Title: Glycogen synthase kinase-3 beta (GSK3B) in Bos taurus

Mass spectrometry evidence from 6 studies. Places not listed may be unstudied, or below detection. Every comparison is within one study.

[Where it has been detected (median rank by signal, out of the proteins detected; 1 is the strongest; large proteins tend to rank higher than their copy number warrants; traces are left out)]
- sperm	rank 450 of 2500 (1 study)
- myoblasts	rank 1900 of 4800 (1 study)
- arcuate nucleus	rank 1900 of 4300 (1 study)
- granulosa cells	rank 1900 of 4100 (1 study)
- rumen epithelium	rank 1900 of 3000 (1 study)
- kidney	rank 3500 of 5200 (1 study)